== Rattus norvegicus Non-POU domain-containing octamer-binding protein (Nono) ==

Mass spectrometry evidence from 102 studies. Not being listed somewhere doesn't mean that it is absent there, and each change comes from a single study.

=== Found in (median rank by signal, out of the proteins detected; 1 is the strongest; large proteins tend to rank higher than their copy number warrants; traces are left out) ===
thymus | rank 86 of 3800 (1 study)
INS-1 cells | rank 99 of 5000 (1 study)
heart primordium | rank 170 of 7200 (1 study)
INS-1 832/13 cells | rank 130 of 3200 (1 study)
spleen | rank 120 of 2600 (1 study)
ovary | rank 130 of 2400 (1 study)
C6 cells | rank 100 of 1300 (1 study)
INS-1E cells | rank 220 of 6300 (2 studies, 210 to 240)
primitive heart tube | rank 260 of 7100 (1 study)
oligodendrocyte precursor cells | rank 180 of 3400 (1 study)
visual cortex | rank 150 of 1900 (1 study)
cultured neuronal cells | rank 290 of 6300 (1 study)
lung | rank 280 of 5100 (3 studies, 170 to 620)
neurointermediate lobe of pituitary | rank 440 of 7400 (2 studies, 340 to 550)
NR8383 cells | rank 320 of 3700 (2 studies, 200 to 440)
bone marrow mesenchymal stromal cells | rank 450 of 7300 (1 study)
atrial cardiomyocytes | rank 370 of 4400 (1 study)
astrocytes | rank 380 of 3700 (1 study)
cortical neurons | rank 420 of 3300 (2 studies, 310 to 520)
PC12 cells | rank 500 of 3600 (3 studies, 320 to 870)
medial prefrontal cortex | rank 560 of 4500 (1 study)
retina | rank 200 of 520 (2 studies, 77 to 320)
glomerulus | rank 700 of 6200 (1 study)
prostate | rank 570 of 3900 (1 study)
cardiomyocyte-neuron co-culture | rank 490 of 2500 (1 study)
kidney tubules | rank 780 of 5900 (1 study)
submandibular gland | rank 700 of 4700 (1 study)
NR8383 macrophages | rank 370 of 1300 (1 study)
RCS cells | rank 610 of 3400 (1 study)
cerebellum molecular layer | rank 770 of 5100 (1 study)
heart ventricle | rank 540 of 2100 (1 study)
testis | rank 640 of 3000 (4 studies, 390 to 1200)
left atrium | rank 900 of 5600 (1 study)
right atrium | rank 940 of 5700 (1 study)
colon | rank 550 of 1800 (1 study)
spinal cord | rank 970 of 5500 (4 studies, 180 to 1600)
medial amygdala | rank 890 of 4500 (1 study)
cardiomyocytes | rank 790 of 3500 (4 studies, 380 to 1800)
nucleus accumbens | rank 1100 of 5900 (2 studies, 700 to 1400)
cerebellar white matter | rank 960 of 4900 (1 study)
kidney | rank 870 of 4000 (6 studies, 420 to 1700)
biotube graft | rank 580 of 1600 (1 study)
Sertoli cells | rank 990 of 4400 (1 study)
ependymal cells | rank 510 of 1100 (1 study)
skeletal muscle | rank 770 of 2600 (2 studies, 640 to 900)
lateral septum | rank 960 of 3800 (1 study)
left ventricle | rank 1200 of 5400 (1 study)
right ventricle | rank 1200 of 5300 (1 study)
hippocampus | rank 1100 of 4800 (7 studies, 530 to 1400)
neocortex | rank 930 of 3300 (1 study)
heart | rank 1100 of 4000 (11 studies, middle half 970 to 1300)
brain | rank 990 of 3200 (9 studies, middle half 460 to 1200)
muscle | rank 670 of 1400 (1 study)
heart left ventricle | rank 1000 of 3300 (4 studies, 750 to 1300)
liver | rank 1300 of 3300 (12 studies, middle half 570 to 1500)
trigeminal ganglion | rank 1500 of 4800 (1 study)
cochlea | rank 1100 of 2000 (1 study)
cerebral cortex | rank 1600 of 3900 (1 study)
spermatids | rank 2100 of 4200 (1 study)
cardiac fibroblasts | rank 1900 of 2800 (1 study)
spermatocytes | rank 2400 of 4300 (1 study)
frontal cortex | rank 2800 of 5800 (2 studies, 1000 to 4600)

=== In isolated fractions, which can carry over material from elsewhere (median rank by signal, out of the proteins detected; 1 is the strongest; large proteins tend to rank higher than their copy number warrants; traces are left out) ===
INS-1E cells, nucleus | rank 30 of 9300 (1 study)
forebrain, nucleus | rank 59 of 850 (1 study)
INS-1E cells, membranes | rank 210 of 9300 (1 study)
cultured neurons, membranes | rank 240 of 2300 (1 study)
spermatids, manchette | rank 330 of 1700 (1 study)
liver, microsomes | rank 820 of 5400 (1 study)
cardiomyocytes, membranes and myofilaments | rank 440 of 1500 (1 study)
PC12 cells, culture medium | rank 510 of 1900 (1 study)
cultured neuronal cells, culture medium | rank 650 of 2900 (1 study)
L6 myoblasts, membranes | rank 1000 of 6200 (1 study)
hippocampus, synaptoneurosomes | rank 1100 of 3800 (1 study)

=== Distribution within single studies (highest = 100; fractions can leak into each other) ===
spleen 100, lung 85, kidney 50, brain 47, down to skeletal muscle 18
fractions of INS-1E cells: nucleus 100, membranes 14, whole 11, cytoplasm 1

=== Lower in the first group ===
3 h after oleic acid vs before treatment — lung tissue of rats — 1.6x (n=3)
6 days of differentiation vs undifferentiated — primary oligodendrocyte precursor cells from neonatal rat cortex, differentiated in culture — 1.6x (n=2)

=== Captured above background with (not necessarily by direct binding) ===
UV crosslinked vs non-crosslinked, phenylephrine-treated cells — RNA-interactome-capture pull-downs from cultured neonatal rat cardiomyocytes — 3.7x (n=2)
catalytically inactive Tent5a M1 pull-down vs uninduced control pull-down — anti-HA pull-downs from rat INS-1E cells — 12x (n=4)

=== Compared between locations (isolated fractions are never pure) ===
outer fraction vs inner fraction — decellularized extracellular matrix from adult Sprague-Dawley rat adrenal cortex — 1.8x higher (n=6)
cytoplasm vs total lysate — Rattus norvegicus INS-1E cells — 29x lower (n=3)
nucleus vs total lysate — Rattus norvegicus INS-1E cells — 8.9x higher (n=3)
skeletal muscle vs liver, both fresh frozen — Rattus norvegicus — 2.5x lower (n=4)